HDLBP (High density lipoprotein binding protein) in Chlorocebus sabaeus

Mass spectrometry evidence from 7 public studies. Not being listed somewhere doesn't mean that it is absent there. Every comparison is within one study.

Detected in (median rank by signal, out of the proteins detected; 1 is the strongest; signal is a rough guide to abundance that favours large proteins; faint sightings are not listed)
• Vero E6 cells; no. 100 of 5100 (2 studies, 20 to 190)
• Vero E6 cells (Chlorocebus sabaeus with Severe acute respiratory syndrome coronavirus 2); no. 190 of 2900 (6 studies, 21 to 200)
• COS-7 cells; no. 800 of 7900 (1 study)